## Macaca fascicularis NADH dehydrogenase [ubiquinone] iron-sulfur protein 6, mitochondrial (NDUFS6)

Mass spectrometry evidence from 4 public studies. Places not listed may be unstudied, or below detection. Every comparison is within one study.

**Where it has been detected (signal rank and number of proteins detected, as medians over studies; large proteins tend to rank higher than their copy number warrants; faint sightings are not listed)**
- sperm	no. 380 of 1500 (1 study)
- cerebral cortex	no. 870 of 5300 (1 study)
- spinal cord	no. 1300 of 5200 (1 study)
- liver	no. 1700 of 4300 (1 study)

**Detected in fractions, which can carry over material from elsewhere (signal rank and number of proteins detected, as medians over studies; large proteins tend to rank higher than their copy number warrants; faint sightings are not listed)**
- cerebral cortex, synaptosomes	no. 1000 of 7900 (1 study)